LOC100191561 Actin-7, Zea mays [B4F989]

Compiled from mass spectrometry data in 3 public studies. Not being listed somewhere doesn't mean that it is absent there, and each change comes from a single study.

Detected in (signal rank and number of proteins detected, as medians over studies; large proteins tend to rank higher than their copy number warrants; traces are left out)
- root	rank 40 of 1000 (2 studies, 19 to 61)
- leaf	rank 88 of 1400 (2 studies, 52 to 120)
- embryo	rank 150 of 1700 (1 study)
- callus	rank 140 of 1400 (1 study)

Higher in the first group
- callus induced in culture from mature zygotic embryos of maize Tuxpeño VS-535 vs mature zygotic embryos of maize Tuxpeño VS-535 | callus induced from mature embryo (one month) vs mature embryo | 2.1× (n=3)

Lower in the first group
- mature zygotic embryos of maize Tuxpeño VS-535 vs immature zygotic embryos of maize Tuxpeño VS-535 | mature embryo vs immature embryo | 1.5× (n=3)